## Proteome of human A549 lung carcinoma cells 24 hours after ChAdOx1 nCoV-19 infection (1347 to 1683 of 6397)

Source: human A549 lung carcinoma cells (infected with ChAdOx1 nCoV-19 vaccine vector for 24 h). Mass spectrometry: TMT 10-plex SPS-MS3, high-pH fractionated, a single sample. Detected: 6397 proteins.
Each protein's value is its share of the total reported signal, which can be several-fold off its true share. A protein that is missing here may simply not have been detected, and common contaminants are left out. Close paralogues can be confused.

| Gene | Protein id | Name | Amount (ppm) |
| --- | --- | --- | --- |
| MRPS15 | P82914 | Small ribosomal subunit protein uS15m | 190 |
| HNRNPA0 | Q13151 | Heterogeneous nuclear ribonucleoprotein A0 | 190 |
| ARF3 | P61204 | ADP-ribosylation factor 3 | 190 |
| RNMT | O43148 | mRNA cap guanine-N(7) methyltransferase | 190 |
| SRSF6 | Q13247 | Serine/arginine-rich splicing factor 6 | 190 |
| GEMIN4 | P57678 | Gem-associated protein 4 | 190 |
| NKRF | O15226 | NF-kappa-B-repressing factor | 190 |
| ARL3 | P36405 | ADP-ribosylation factor-like protein 3 | 190 |
| ADA | P00813 | Adenosine deaminase | 190 |
| UBQLN1 | Q9UMX0 | Ubiquilin-1 | 190 |
| TMX2 | Q9Y320 | Thioredoxin-related transmembrane protein 2 | 190 |
| CPSF2 | Q9P2I0 | Cleavage and polyadenylation specificity factor subunit 2 | 190 |
| RB1 | P06400 | Retinoblastoma-associated protein | 190 |
| TBC1D5 | Q92609 | TBC1 domain family member 5 | 190 |
| RCN2 | Q14257 | Reticulocalbin-2 | 190 |
| CLIP2 | Q9UDT6 | CAP-Gly domain-containing linker protein 2 | 190 |
| NCOR2 | Q9Y618 | Nuclear receptor corepressor 2 | 190 |
| SGPL1 | O95470 | Sphingosine-1-phosphate lyase 1 | 190 |
| TM9SF2 | Q99805 | Transmembrane 9 superfamily member 2 | 190 |
| MAGOHB | Q96A72 | Protein mago nashi homolog 2 | 190 |
| EFHD2 | Q96C19 | EF-hand domain-containing protein D2 | 190 |
| AK2 | P54819 | Adenylate kinase 2, mitochondrial | 190 |
| DECR1 | Q16698 | 2,4-dienoyl-CoA reductase [(3E)-enoyl-CoA-producing], mitochondrial | 190 |
| RBBP5 | Q15291 | Retinoblastoma-binding protein 5 | 190 |
| IFT81 | Q8WYA0 | Intraflagellar transport protein 81 homolog | 190 |
| HEATR3 | Q7Z4Q2 | HEAT repeat-containing protein 3 | 190 |
| EXOC8 | Q8IYI6 | Exocyst complex component 8 | 190 |
| CWF19L1 | Q69YN2 | CWF19-like protein 1 | 190 |
| POLD3 | Q15054 | DNA polymerase delta subunit 3 | 190 |
| GNPDA1 | P46926 | Glucosamine-6-phosphate deaminase 1 | 190 |
| BAG2 | O95816 | BAG family molecular chaperone regulator 2 | 190 |
| HEXB | P07686 | Beta-hexosaminidase subunit beta | 190 |
| TRIM47 | Q96LD4 | E3 ubiquitin-protein ligase TRIM47 | 190 |
| ANXA13 | P27216 | Annexin A13 | 190 |
| VCPIP1 | Q96JH7 | Deubiquitinating protein VCPIP1 | 190 |
| PTPRJ | Q12913 | Receptor-type tyrosine-protein phosphatase eta | 190 |
| UPF2 | Q9HAU5 | Regulator of nonsense transcripts 2 | 190 |
| RAB18 | Q9NP72 | Ras-related protein Rab-18 | 190 |
| NEDD4 | P46934 | E3 ubiquitin-protein ligase NEDD4 | 190 |
| RCC1 | P18754 | Regulator of chromosome condensation | 190 |
| PPP2CB | P62714 | Serine/threonine-protein phosphatase 2A catalytic subunit beta isoform | 190 |
| MPST | P25325 | 3-mercaptopyruvate sulfurtransferase | 190 |
| TBL2 | Q9Y4P3 | Transducin beta-like protein 2 | 190 |
| CRNKL1 | Q9BZJ0 | Crooked neck-like protein 1 | 190 |
| AKR1A1 | P14550 | Aldo-keto reductase family 1 member A1 | 190 |
| HBS1L | Q9Y450 | HBS1-like protein | 190 |
| NUCKS1 | Q9H1E3 | Nuclear ubiquitous casein and cyclin-dependent kinase substrate 1 | 190 |
| TMEM43 | Q9BTV4 | Transmembrane protein 43 | 190 |
| SEC13 | P55735 | Protein SEC13 homolog | 190 |
| TBCB | Q99426 | Tubulin-folding cofactor B | 190 |
| SYNRG | Q9UMZ2 | Synergin gamma | 190 |
| SKIC8 | Q9GZS3 | Superkiller complex protein 8 | 190 |
| GOLGA5 | Q8TBA6 | Golgin subfamily A member 5 | 180 |
| IQGAP2 | Q13576 | Ras GTPase-activating-like protein IQGAP2 | 180 |
| PTPN6 | P29350 | Tyrosine-protein phosphatase non-receptor type 6 | 180 |
| TACC1 | O75410 | Transforming acidic coiled-coil-containing protein 1 | 180 |
| SEC62 | Q99442 | Translocation protein SEC62 | 180 |
| DBN1 | Q16643 | Drebrin | 180 |
| MRPL39 | Q9NYK5 | Large ribosomal subunit protein mL39 | 180 |
| STAM | Q92783 | Signal transducing adapter molecule 1 | 180 |
| DCBLD2 | Q96PD2 | Discoidin, CUB and LCCL domain-containing protein 2 | 180 |
| PYCR2 | Q96C36 | Pyrroline-5-carboxylate reductase 2 | 180 |
| SERPINB9 | P50453 | Serpin B9 | 180 |
| MAP1S | Q66K74 | Microtubule-associated protein 1S | 180 |
| TRIP13 | Q15645 | Pachytene checkpoint protein 2 homolog | 180 |
| EIF3K | Q9UBQ5 | Eukaryotic translation initiation factor 3 subunit K | 180 |
| ARHGEF28 | Q8N1W1 | Rho guanine nucleotide exchange factor 28 | 180 |
| RPS21 | P63220 | Small ribosomal subunit protein eS21 | 180 |
| CMAS | Q8NFW8 | N-acylneuraminate cytidylyltransferase | 180 |
| BSG | P35613 | Basigin | 180 |
| ERH | P84090 | Enhancer of rudimentary homolog | 180 |
| YKT6 | O15498 | Synaptobrevin homolog YKT6 | 180 |
| CDC23 | Q9UJX2 | Cell division cycle protein 23 homolog | 180 |
| GSK3A | P49840 | Glycogen synthase kinase-3 alpha | 180 |
| MORF4L1 | Q9UBU8 | Mortality factor 4-like protein 1 | 180 |
| ACAD9 | Q9H845 | Complex I assembly factor ACAD9, mitochondrial | 180 |
| SLC4A7 | Q9Y6M7 | Sodium bicarbonate cotransporter 3 | 180 |
| QSOX2 | Q6ZRP7 | Sulfhydryl oxidase 2 | 180 |
| GLO1 | Q04760 | Lactoylglutathione lyase | 180 |
| GRIPAP1 | Q4V328 | GRIP1-associated protein 1 | 180 |
| SNRPB | P14678 | Small nuclear ribonucleoprotein-associated proteins B and B' | 180 |
| NDUFS2 | O75306 | NADH dehydrogenase [ubiquinone] iron-sulfur protein 2, mitochondrial | 180 |
| HMMR | O75330 | Hyaluronan mediated motility receptor | 180 |
| SEC63 | Q9UGP8 | Translocation protein SEC63 homolog | 180 |
| MRTO4 | Q9UKD2 | mRNA turnover protein 4 homolog | 180 |
| FKBP10 | Q96AY3 | Peptidyl-prolyl cis-trans isomerase FKBP10 | 180 |
| MRPL45 | Q9BRJ2 | Large ribosomal subunit protein mL45 | 180 |
| RSF1 | Q96T23 | Remodeling and spacing factor 1 | 180 |
| OXSR1 | O95747 | Serine/threonine-protein kinase OSR1 | 180 |
| ADI1 | Q9BV57 | Acireductone dioxygenase | 180 |
| STT3B | Q8TCJ2 | Dolichyl-diphosphooligosaccharide--protein glycosyltransferase subunit STT3B | 180 |
| PRDX4 | Q13162 | Peroxiredoxin-4 | 180 |
| ANAPC1 | Q9H1A4 | Anaphase-promoting complex subunit 1 | 180 |
| ARPC5 | O15511 | Actin-related protein 2/3 complex subunit 5 | 180 |
| USP34 | Q70CQ2 | Ubiquitin carboxyl-terminal hydrolase 34 | 180 |
| CCDC47 | Q96A33 | PAT complex subunit CCDC47 | 180 |
| LUZP1 | Q86V48 | Leucine zipper protein 1 | 180 |
| PRMT3 | O60678 | Protein arginine N-methyltransferase 3 | 180 |
| NOP16 | Q9Y3C1 | Nucleolar protein 16 | 180 |
| EIF6 | P56537 | Eukaryotic translation initiation factor 6 | 180 |
| SPATS2L | Q9NUQ6 | SPATS2-like protein | 180 |
| PGLS | O95336 | 6-phosphogluconolactonase | 180 |
| FKBP15 | Q5T1M5 | FK506-binding protein 15 | 180 |
| TMX3 | Q96JJ7 | Protein disulfide-isomerase TMX3 | 180 |
| NUP210 | Q8TEM1 | Nuclear pore membrane glycoprotein 210 | 180 |
| TMX1 | Q9H3N1 | Thioredoxin-related transmembrane protein 1 | 180 |
| EXOC2 | Q96KP1 | Exocyst complex component 2 | 180 |
| MIA2 | Q96PC5 | Melanoma inhibitory activity protein 2 | 180 |
| FAM98A | Q8NCA5 | Protein FAM98A | 180 |
| MIPEP | Q99797 | Mitochondrial intermediate peptidase | 180 |
| CASK | O14936 | Peripheral plasma membrane protein CASK | 180 |
| COMT | P21964 | Catechol O-methyltransferase | 180 |
| STAM2 | O75886 | Signal transducing adapter molecule 2 | 180 |
| INTS1 | Q8N201 | Integrator complex subunit 1 | 180 |
| MRPS9 | P82933 | Small ribosomal subunit protein uS9m | 180 |
| NFKB2 | Q00653 | Nuclear factor NF-kappa-B p100 subunit | 180 |
| TRIO | O75962 | Triple functional domain protein | 180 |
| USP39 | Q53GS9 | Ubiquitin carboxyl-terminal hydrolase 39 | 180 |
| LTN1 | O94822 | E3 ubiquitin-protein ligase listerin | 180 |
| PHF3 | Q92576 | PHD finger protein 3 | 180 |
| LAS1L | Q9Y4W2 | Ribosomal biogenesis protein LAS1L | 180 |
| GTF2E2 | P29084 | Transcription initiation factor IIE subunit beta | 180 |
| TTN | Q8WZ42 | Titin | 180 |
| SCAF11 | Q99590 | Protein SCAF11 | 180 |
| TUBB6 | Q9BUF5 | Tubulin beta-6 chain | 180 |
| TGFBI | Q15582 | Transforming growth factor-beta-induced protein ig-h3 | 180 |
| NAA10 | P41227 | N-alpha-acetyltransferase 10 | 180 |
| KLC2 | Q9H0B6 | Kinesin light chain 2 | 180 |
| HSD17B11 | Q8NBQ5 | Estradiol 17-beta-dehydrogenase 11 | 180 |
| GNB2 | P62879 | Guanine nucleotide-binding protein G(I)/G(S)/G(T) subunit beta-2 | 180 |
| CHMP3 | Q9Y3E7 | Charged multivesicular body protein 3 | 180 |
| SPTLC2 | O15270 | Serine palmitoyltransferase 2 | 180 |
| TXNL1 | O43396 | Thioredoxin-like protein 1 | 180 |
| TRIR | Q9BQ61 | Telomerase RNA component interacting RNase | 180 |
| PAWR | Q96IZ0 | PRKC apoptosis WT1 regulator protein | 180 |
| WDR44 | Q5JSH3 | WD repeat-containing protein 44 | 180 |
| CDK12 | Q9NYV4 | Cyclin-dependent kinase 12 | 170 |
| RAB14 | P61106 | Ras-related protein Rab-14 | 170 |
| PSMD8 | P48556 | 26S proteasome non-ATPase regulatory subunit 8 | 170 |
| GGH | Q92820 | Gamma-glutamyl hydrolase | 170 |
| GTF3C3 | Q9Y5Q9 | General transcription factor 3C polypeptide 3 | 170 |
| MUC5B | Q9HC84 | Mucin-5B | 170 |
| HEATR5B | Q9P2D3 | HEAT repeat-containing protein 5B | 170 |
| SPART | Q8N0X7 | Spartin | 170 |
| CNP | P09543 | 2',3'-cyclic-nucleotide 3'-phosphodiesterase | 170 |
| PAPSS1 | O43252 | Bifunctional 3'-phosphoadenosine 5'-phosphosulfate synthase 1 | 170 |
| HACD3 | Q9P035 | Very-long-chain (3R)-3-hydroxyacyl-CoA dehydratase 3 | 170 |
| SRSF5 | Q13243 | Serine/arginine-rich splicing factor 5 | 170 |
| RABEP1 | Q15276 | Rab GTPase-binding effector protein 1 | 170 |
| NDUFA12 | Q9UI09 | NADH dehydrogenase [ubiquinone] 1 alpha subcomplex subunit 12 | 170 |
| TBL3 | Q12788 | Transducin beta-like protein 3 | 170 |
| MRPL1 | Q9BYD6 | Large ribosomal subunit protein uL1m | 170 |
| TPD52 | P55327 | Tumor protein D52 | 170 |
| PTGES2 | Q9H7Z7 | Prostaglandin E synthase 2 | 170 |
| UBE2C | O00762 | Ubiquitin-conjugating enzyme E2 C | 170 |
| PALLD | Q8WX93 | Palladin | 170 |
| CSTF2T | Q9H0L4 | Cleavage stimulation factor subunit 2 tau variant | 170 |
| PITPNA | Q00169 | Phosphatidylinositol transfer protein alpha isoform | 170 |
| HOOK3 | Q86VS8 | Protein Hook homolog 3 | 170 |
| LNPEP | Q9UIQ6 | Leucyl-cystinyl aminopeptidase | 170 |
| NOL6 | Q9H6R4 | Nucleolar protein 6 | 170 |
| TRIP10 | Q15642 | Cdc42-interacting protein 4 | 170 |
| EGLN1 | Q9GZT9 | Egl nine homolog 1 | 170 |
| CLIC4 | Q9Y696 | Chloride intracellular channel protein 4 | 170 |
| RNF40 | O75150 | E3 ubiquitin-protein ligase BRE1B | 170 |
| NUB1 | Q9Y5A7 | NEDD8 ultimate buster 1 | 170 |
| STK3 | Q13188 | Serine/threonine-protein kinase 3 | 170 |
| UQCRB | P14927 | Cytochrome b-c1 complex subunit 7 | 170 |
| DYNLL1 | P63167 | Dynein light chain 1, cytoplasmic | 170 |
| PRPSAP2 | O60256 | Phosphoribosyl pyrophosphate synthase-associated protein 2 | 170 |
| PWP2 | Q15269 | Periodic tryptophan protein 2 homolog | 170 |
| ALDH1A3 | P47895 | Retinaldehyde dehydrogenase 3 | 170 |
| NAA35 | Q5VZE5 | N-alpha-acetyltransferase 35, NatC auxiliary subunit | 170 |
| RPS29 | P62273 | Small ribosomal subunit protein uS14 | 170 |
| EXOSC9 | Q06265 | Exosome complex component RRP45 | 170 |
| FERMT1 | Q9BQL6 | Fermitin family homolog 1 | 170 |
| CBX1 | P83916 | Chromobox protein homolog 1 | 170 |
| ZFYVE16 | Q7Z3T8 | Zinc finger FYVE domain-containing protein 16 | 170 |
| ADK | P55263 | Adenosine kinase | 170 |
| SMAP | O00193 | Small acidic protein | 170 |
| PTPRF | P10586 | Receptor-type tyrosine-protein phosphatase F | 170 |
| RPS20 | P60866 | Small ribosomal subunit protein uS10 | 170 |
| B4GALT4 | O60513 | Beta-1,4-galactosyltransferase 4 | 170 |
| VRK1 | Q99986 | Serine/threonine-protein kinase VRK1 | 170 |
| GLDC | P23378 | Glycine dehydrogenase (decarboxylating), mitochondrial | 170 |
| EMD | P50402 | Emerin | 170 |
| SMNDC1 | O75940 | Survival of motor neuron-related-splicing factor 30 | 170 |
| ZMYND8 | Q9ULU4 | MYND-type zinc finger-containing chromatin reader ZMYND8 | 170 |
| SDHB | P21912 | Succinate dehydrogenase [ubiquinone] iron-sulfur subunit, mitochondrial | 170 |
| TMF1 | P82094 | TATA element modulatory factor | 170 |
| PHPT1 | Q9NRX4 | 14 kDa phosphohistidine phosphatase | 170 |
| PEPD | P12955 | Xaa-Pro dipeptidase | 170 |
| RRP9 | O43818 | U3 small nucleolar RNA-interacting protein 2 | 170 |
| FLOT1 | O75955 | Flotillin-1 | 170 |
| GGT1 | P19440 | Glutathione hydrolase 1 proenzyme | 170 |
| TXLNG | Q9NUQ3 | Gamma-taxilin | 170 |
| ELMO1 | Q92556 | Engulfment and cell motility protein 1 | 170 |
| RAB13 | P51153 | Ras-related protein Rab-13 | 170 |
| LANCL1 | O43813 | Glutathione S-transferase LANCL1 | 170 |
| ACBD5 | Q5T8D3 | Acyl-CoA-binding domain-containing protein 5 | 170 |
| MTHFD2 | P13995 | Bifunctional methylenetetrahydrofolate dehydrogenase/cyclohydrolase, mitochondrial | 170 |
| PSMD7 | P51665 | 26S proteasome non-ATPase regulatory subunit 7 | 170 |
| MAVS | Q7Z434 | Mitochondrial antiviral-signaling protein | 170 |
| NSDHL | Q15738 | Sterol-4-alpha-carboxylate 3-dehydrogenase, decarboxylating | 170 |
| MRPL11 | Q9Y3B7 | Large ribosomal subunit protein uL11m | 170 |
| CHMP4B | Q9H444 | Charged multivesicular body protein 4b | 170 |
| DRG2 | P55039 | Developmentally-regulated GTP-binding protein 2 | 170 |
| IL18 | Q14116 | Interleukin-18 | 170 |
| SRPRA | P08240 | Signal recognition particle receptor subunit alpha | 170 |
| FASTKD5 | Q7L8L6 | FAST kinase domain-containing protein 5, mitochondrial | 170 |
| FHL2 | Q14192 | Four and a half LIM domains protein 2 | 170 |
| NDUFA5 | Q16718 | NADH dehydrogenase [ubiquinone] 1 alpha subcomplex subunit 5 | 170 |
| GOLM1 | Q8NBJ4 | Golgi membrane protein 1 | 170 |
| YBX1 | P67809 | Y-box-binding protein 1 | 170 |
| LYAR | Q9NX58 | Cell growth-regulating nucleolar protein | 170 |
| MICAL3 | Q7RTP6 | [F-actin]-monooxygenase MICAL3 | 170 |
| PMPCA | Q10713 | Mitochondrial-processing peptidase subunit alpha | 170 |
| GLA | P06280 | Alpha-galactosidase A | 170 |
| DHX57 | Q6P158 | Putative ATP-dependent RNA helicase DHX57 | 170 |
| PICALM | Q13492 | Phosphatidylinositol-binding clathrin assembly protein | 170 |
| MRPS31 | Q92665 | Small ribosomal subunit protein mS31 | 170 |
| ATP5PF | P18859 | ATP synthase peripheral stalk subunit F6, mitochondrial | 170 |
| FKBP9 | O95302 | Peptidyl-prolyl cis-trans isomerase FKBP9 | 170 |
| TRNT1 | Q96Q11 | CCA tRNA nucleotidyltransferase 1, mitochondrial | 170 |
| C9orf78 | Q9NZ63 | Splicing factor C9orf78 | 160 |
| HMBS | P08397 | Porphobilinogen deaminase | 160 |
| IMPA1 | P29218 | Inositol monophosphatase 1 | 160 |
| NT5C2 | P49902 | Cytosolic purine 5'-nucleotidase | 160 |
| FAF1 | Q9UNN5 | FAS-associated factor 1 | 160 |
| GTPBP10 | A4D1E9 | GTP-binding protein 10 | 160 |
| EXOC6 | Q8TAG9 | Exocyst complex component 6 | 160 |
| AAGAB | Q6PD74 | Alpha- and gamma-adaptin-binding protein p34 | 160 |
| PSMD9 | O00233 | 26S proteasome non-ATPase regulatory subunit 9 | 160 |
| CUL5 | Q93034 | Cullin-5 | 160 |
| BRIX1 | Q8TDN6 | Ribosome biogenesis protein BRX1 homolog | 160 |
| THUMPD1 | Q9NXG2 | THUMP domain-containing protein 1 | 160 |
| GNAS | P63092 | Guanine nucleotide-binding protein G(s) subunit alpha isoforms short | 160 |
| POLDIP3 | Q9BY77 | Polymerase delta-interacting protein 3 | 160 |
| RRP1 | P56182 | Ribosomal RNA processing protein 1 homolog A | 160 |
| SEC23B | Q15437 | Protein transport protein Sec23B | 160 |
| NDUFV3 | P56181 | NADH dehydrogenase [ubiquinone] flavoprotein 3, mitochondrial | 160 |
| PPP1R9A | Q9ULJ8 | Neurabin-1 | 160 |
| GLYR1 | Q49A26 | Cytokine-like nuclear factor N-PAC | 160 |
| CAP2 | P40123 | Adenylyl cyclase-associated protein 2 | 160 |
| PARD3 | Q8TEW0 | Partitioning defective 3 homolog | 160 |
| ARPC3 | O15145 | Actin-related protein 2/3 complex subunit 3 | 160 |
| PDE4D | Q08499 | 3',5'-cyclic-AMP phosphodiesterase 4D | 160 |
| SMC6 | Q96SB8 | Structural maintenance of chromosomes protein 6 | 160 |
| HDAC2 | Q92769 | Histone deacetylase 2 | 160 |
| ZNFX1 | Q9P2E3 | NFX1-type zinc finger-containing protein 1 | 160 |
| CCDC6 | Q16204 | Coiled-coil domain-containing protein 6 | 160 |
| SH3GL1 | Q99961 | Endophilin-A2 | 160 |
| CTCF | P49711 | Transcriptional repressor CTCF | 160 |
| RDH11 | Q8TC12 | Retinol dehydrogenase 11 | 160 |
| AACS | Q86V21 | Acetoacetyl-CoA synthetase | 160 |
| TSN | Q15631 | Translin | 160 |
| LACTB | P83111 | Serine beta-lactamase-like protein LACTB, mitochondrial | 160 |
| TIMM50 | Q3ZCQ8 | Mitochondrial import inner membrane translocase subunit TIM50 | 160 |
| SLIRP | Q9GZT3 | SRA stem-loop-interacting RNA-binding protein, mitochondrial | 160 |
| SF3A2 | Q15428 | Splicing factor 3A subunit 2 | 160 |
| MYO19 | Q96H55 | Unconventional myosin-XIX | 160 |
| PRPF31 | Q8WWY3 | U4/U6 small nuclear ribonucleoprotein Prp31 | 160 |
| UBE2S | Q16763 | Ubiquitin-conjugating enzyme E2 S | 160 |
| CLMN | Q96JQ2 | Calmin | 160 |
| HAT1 | O14929 | Histone acetyltransferase type B catalytic subunit | 160 |
| UBE3A | Q05086 | Ubiquitin-protein ligase E3A | 160 |
| WDR33 | Q9C0J8 | pre-mRNA 3' end processing protein WDR33 | 160 |
| PAFAH1B3 | Q15102 | Platelet-activating factor acetylhydrolase IB subunit alpha1 | 160 |
| PBDC1 | Q9BVG4 | Protein PBDC1 | 160 |
| HIBADH | P31937 | 3-hydroxyisobutyrate dehydrogenase, mitochondrial | 160 |
| NOSIP | Q9Y314 | Nitric oxide synthase-interacting protein | 160 |
| DDX39A | O00148 | ATP-dependent RNA helicase DDX39A | 160 |
| SH2D4A | Q9H788 | SH2 domain-containing protein 4A | 160 |
| MRPL37 | Q9BZE1 | Large ribosomal subunit protein mL37 | 160 |
| IKBKG | Q9Y6K9 | NF-kappa-B essential modulator | 160 |
| PAK4 | O96013 | Serine/threonine-protein kinase PAK 4 | 160 |
| PMPCB | O75439 | Mitochondrial-processing peptidase subunit beta | 160 |
| MPHOSPH10 | O00566 | U3 small nucleolar ribonucleoprotein protein MPP10 | 160 |
| SEC24B | O95487 | Protein transport protein Sec24B | 160 |
| PFDN4 | Q9NQP4 | Prefoldin subunit 4 | 160 |
| DNTTIP2 | Q5QJE6 | Deoxynucleotidyltransferase terminal-interacting protein 2 | 160 |
| TIGAR | Q9NQ88 | Fructose-2,6-bisphosphatase TIGAR | 160 |
| NUTF2 | P61970 | Nuclear transport factor 2 | 160 |
| UBE2Z | Q9H832 | Ubiquitin-conjugating enzyme E2 Z | 160 |
| TIMELESS | Q9UNS1 | Protein timeless homolog | 160 |
| UTP25 | Q68CQ4 | U3 small nucleolar RNA-associated protein 25 homolog | 160 |
| CPSF7 | Q8N684 | Cleavage and polyadenylation specificity factor subunit 7 | 160 |
| CAMSAP2 | Q08AD1 | Calmodulin-regulated spectrin-associated protein 2 | 160 |
| SLC25A6 | P12236 | ADP/ATP translocase 3 | 160 |
| PGM2L1 | Q6PCE3 | Glucose 1,6-bisphosphate synthase | 160 |
| NANS | Q9NR45 | N-acetylneuraminate-9-phosphate synthase | 160 |
| FECH | P22830 | Ferrochelatase, mitochondrial | 160 |
| CLU | P10909 | Clusterin | 160 |
| PFKL | P17858 | ATP-dependent 6-phosphofructokinase, liver type | 160 |
| UBXN1 | Q04323 | UBX domain-containing protein 1 | 160 |
| STXBP1 | P61764 | Syntaxin-binding protein 1 | 160 |
| PNO1 | Q9NRX1 | RNA-binding protein PNO1 | 160 |
| GALK1 | P51570 | Galactokinase | 160 |
| VPS13A | Q96RL7 | Intermembrane lipid transfer protein VPS13A | 160 |
| KIF15 | Q9NS87 | Kinesin-like protein KIF15 | 160 |
| DCAF1 | Q9Y4B6 | DDB1- and CUL4-associated factor 1 | 160 |
| AP3M1 | Q9Y2T2 | AP-3 complex subunit mu-1 | 160 |
| POLR1G | O15446 | DNA-directed RNA polymerase I subunit RPA34 | 160 |
| RBM19 | Q9Y4C8 | Probable RNA-binding protein 19 | 160 |
| PTCD3 | Q96EY7 | Small ribosomal subunit protein mS39 | 160 |
| GLRX | P35754 | Glutaredoxin-1 | 160 |
| SEH1L | Q96EE3 | Nucleoporin SEH1 | 160 |
| UBASH3B | Q8TF42 | Ubiquitin-associated and SH3 domain-containing protein B | 160 |
| DUT | P33316 | Deoxyuridine 5'-triphosphate nucleotidohydrolase, mitochondrial | 160 |
| TBC1D9B | Q66K14 | TBC1 domain family member 9B | 160 |
| SH3BGRL | O75368 | Adapter SH3BGRL | 160 |
| UCHL5 | Q9Y5K5 | Ubiquitin carboxyl-terminal hydrolase isozyme L5 | 160 |
| RPL27A | P46776 | Large ribosomal subunit protein uL15 | 160 |
| LEO1 | Q8WVC0 | RNA polymerase-associated protein LEO1 | 160 |
| NUDCD1 | Q96RS6 | NudC domain-containing protein 1 | 160 |
| LZIC | Q8WZA0 | Protein LZIC | 160 |
| IGBP1 | P78318 | Immunoglobulin-binding protein 1 | 160 |
| TELO2 | Q9Y4R8 | Telomere length regulation protein TEL2 homolog | 160 |
| GTF2F1 | P35269 | General transcription factor IIF subunit 1 | 160 |
| ATP5PB | P24539 | ATP synthase peripheral stalk subunit b, mitochondrial | 160 |
| RPRD2 | Q5VT52 | Regulation of nuclear pre-mRNA domain-containing protein 2 | 160 |
| ACP1 | P24666 | Low molecular weight phosphotyrosine protein phosphatase | 150 |
| NUP85 | Q9BW27 | Nuclear pore complex protein Nup85 | 150 |
| BPNT2 | Q9NX62 | Golgi-resident adenosine 3',5'-bisphosphate 3'-phosphatase | 150 |
| NT5DC1 | Q5TFE4 | 5'-nucleotidase domain-containing protein 1 | 150 |
| PRKACA | P17612 | cAMP-dependent protein kinase catalytic subunit alpha | 150 |
| ACOT7 | O00154 | Cytosolic acyl coenzyme A thioester hydrolase | 150 |
| DDX54 | Q8TDD1 | ATP-dependent RNA helicase DDX54 | 150 |
| GNPAT | O15228 | Dihydroxyacetone phosphate acyltransferase | 150 |
| CTPS2 | Q9NRF8 | CTP synthase 2 | 150 |
| RBM6 | P78332 | RNA-binding protein 6 | 150 |
| MOB1B | Q7L9L4 | MOB kinase activator 1B | 150 |
| ABHD10 | Q9NUJ1 | Palmitoyl-protein thioesterase ABHD10, mitochondrial | 150 |
| TKFC | Q3LXA3 | Triokinase/FMN cyclase | 150 |
| ATP6V1H | Q9UI12 | V-type proton ATPase subunit H | 150 |
| PCNP | Q8WW12 | PEST proteolytic signal-containing nuclear protein | 150 |
| PHKB | Q93100 | Phosphorylase b kinase regulatory subunit beta | 150 |